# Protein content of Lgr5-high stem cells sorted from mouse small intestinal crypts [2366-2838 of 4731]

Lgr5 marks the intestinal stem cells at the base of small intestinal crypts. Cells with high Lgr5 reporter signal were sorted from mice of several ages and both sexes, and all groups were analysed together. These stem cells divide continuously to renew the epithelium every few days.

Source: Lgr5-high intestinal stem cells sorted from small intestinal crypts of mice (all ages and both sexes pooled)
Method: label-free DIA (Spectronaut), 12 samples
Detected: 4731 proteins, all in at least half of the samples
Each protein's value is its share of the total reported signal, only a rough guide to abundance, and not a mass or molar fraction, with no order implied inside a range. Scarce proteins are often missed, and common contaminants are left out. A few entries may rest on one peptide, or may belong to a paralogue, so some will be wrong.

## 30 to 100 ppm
Abat
Acad11
Ace2
Acp5
Acsl3
Acsm5
Actr10
Adprh
Adprs
Afg1l
Agk
Agmat
Agpat1
Aldh7a1
Amdhd2
Ankfy1
Apoa4
Arhgef7
Arid1a
Armt1
Arrb1
Atg3
Atg4b
Atp1a4
Atp6v1e1
Atrx
Atxn2
Aup1
Babam2
Baiap2l2
Baz2a
Bche
Bpnt2
Brix1
Brk1
Brox
Bud31
C1galt1
Camk1d
Camk2g
Camsap3
Carm1
Cask
Ccdc167
Ccdc9
Cck
Cdc123
Cdc26
Cdc73
Cdcp1
Cdk1
Cdk11b
Cdk6
Cdk9
Ceacam1
Cers2
Cert1
Cfap157
Cfap20
Chid1
Chmp1b1
Chmp2b
Chmp3
Chordc1
Chpt1
Chtop
Ciapin1
Clca4a
Cldn2
Clic4
Cmbl
Cnnm4
Cnot2
Cog7
Commd2
Coq3
Coq4
Cpq
Cpsf7
Crot
Csnk2a2
Csrp1
Ctps2
Ctsh
Ctss
Cyfip2
Cyp20a1
Czib
Dap
Dapk2
Dcaf13
Dcaf7
Ddx47
Decr2
Deptor
Dgat1
Dhodh
Diablo
Diaph1
Dmac1
Dnm3
Dock1
Dsc2
Dync1i2
Dynlt1
Ebna1bp2
Echdc2
Eci2
Ehd1
Eif2ak2
Eif2b2
Eif4ebp2
Eipr1
Elovl7
Elp1
Elp3
Emb
Emc10
Emc3
Emc7
Emg1
Endod1
Eps15l1
Exoc7
Fadd
Fam114a2
Fam210a
Fam83h
Fam98a
Fbxo22
Fkbp11
Fndc3a
Fundc2
Fxyd3
Gaa
Gabpa
Gak
Galnt1
Gapvd1
Gata4
Gatad2b
Gda
Gemin5
Get4
Ggact
Ggct
Ghrl
Gltp
Glul
Gnaq
Gng5
Golga5
Gpaa1
Gpx4
Grn
Grwd1
Gsk3b
Gsta4
Gtf2b
Gtpbp4
Gtpbp8
Guca2a
Gucy2c
Gusb
Hars2
Hat1
Hccs
Hdhd2
Hkdc1
Hmgcs1
Hmgn2
Hnrnph2
Hpcal1
Hpf1
Hs1bp3
Hspbp1
Iap
Ifi30
Igkv6-17
Ilkap
Impa2
Ints11
Iqgap2
Irf2bp1
Irf6
Isca1
Iscu
Itga3
Khk
Kif1b
Kif2a
Klf5
Kras
Krr1
Kyat3
L2hgdh
Lamtor1
Larp4b
Larp7
Lars2
Lbh
Lmcd1
Lmf1
Lonp2
Lrpap1
Lsm14b
Lyn
Man1a1
Man2b1
Map2k1
Mapre2
Max
Mbd2
Mcat
Mcfd2
Mcrip1
Mcrip2
Mecp2
Mfsd10
Mia2
Mical1
Micu1
Mien1
Mix23
Mpst
Mrfap1
Mrpl1
Mrpl14
Mrpl17
Mrpl20
Mrpl30
Mrpl48
Mrpl55
Mrps10
Mrps14
Mrps16
Mrps25
Mrps35
Mrps7
Msi1
Mta1
Mtif2
Mtor
Mtres1
Mvd
Myo18a
Naa10
Naa40
Nacc1
Nae1
Nags
Nceh1
Nck2
Ndrg3
Ndufaf1
Nfib
Nfs1
Nfyc
Nipsnap2
Nle1
Nme3
Nmi
Nop16
Npepl1
Nqo1
Nqo2
Nr3c1
Nsa2
Nsdhl
Nubp1
Nucks1
Numbl
Nup107
Nup43
Nup54
Oard1
Os9
Otud6b
Oxnad1
Paip2
Pak4
Parn
Pars2
Pbrm1
Pcmt1
Pcyox1l
Pdcd10
Pdcl3
Pdk1
Pelp1
Pex11b
Pin1
Pitpnb
Pla2g4a
Plekha7
Pnn
Pola1
Pola2
Ppcs
Ppie
Ppip5k2
Ppme1
Ppp1r12a
Ppp1r9b
Ppp2r5c
Prc1
Prim1
Prim2
Prkca
Prkcd
Prpf38b
Prps1
Prr15
Prxl2b
Psmf1
Psmg3
Psph
Pter
Ptp4a2
Ptpn2
Pum3
Pxn
Pygl
Pyurf
Uncharacterized protein FLJ45252 homolog (Q6PIU9)
Uncharacterized protein C9orf85 homolog (Q9CQ90)
Qtrt1
Rab21
Rab4b
Ralb
Rap1b
Rbm12
Rbm26
Rbm4
Rbx1
Rcn2
Rdh12
Rdh13
Rdh14
Retreg3
Rfc1
Rhot2
Rnaseh2b
Rnf213
Rnf40
Rock2
Rpf2
Rpl32
Rpp30
Rrp9
Rrs1
Rsu1
Rtf1
S100a6
Saal1
Sar1a
Sbno1
Scaf8
Scly
Sco1
Sdhaf4
Sdsl
Sec14l2
Setd3
Sf3a2
Sh3glb1
Shoc2
Shroom3
Sin3a
Sipa1l1
Slc25a12
Slc25a35
Slc35a3
Slc39a11
Slk
Slmap
Smndc1
Smpd2
Smpd4
Smu1
Smyd5
Snf8
Sox9
Spg7
Sptlc1
Srp9
Ssu72
St3gal4
Stambp
Steap3
Stk39
Strbp
Stx5
Supt6h
Surf4
Sympk
Szrd1
Tac1
Taco1
Taf10
Tapbp
Tapbpl
Tbcd
Tcaf2
Ten1
Tes
Thoc2
Thoc6
Thyn1
Tk1
Tma16
Tmbim6
Tmed3
Tmem165
Tmem205
Tmem214
Tmem97
Tmlhe
Tnpo3
Tns3
Tor1aip1
Tp53rkb
Trabd
Trappc2l
Trappc4
Trmt2a
Trmt61a
Tsc22d1
Tsen34
Tsg101
Tspo
Tut1
Txlna
Txnrd2
Tyms
Uba6
Ube2r2
Ube2v1
Ublcp1
Ubqln2
Ubr5
Ubxn1
Uck2
Ufd1
Uqcc1
Uqcc3
Ush1c
Usp15
Utp4
Vamp3
Vim
Vps45
Vps72
Vrk3
Wasf2
Wbp2
Wdr18
Wdr46
Wls
Xab2
Xpo5
Xrcc1
Yme1l1
Zbtb7a
Zbtb8os
Zc3h11a
Zfand6
Zfp36l2
Zmpste24
Znf593
Zpr1
Zw10
Zyx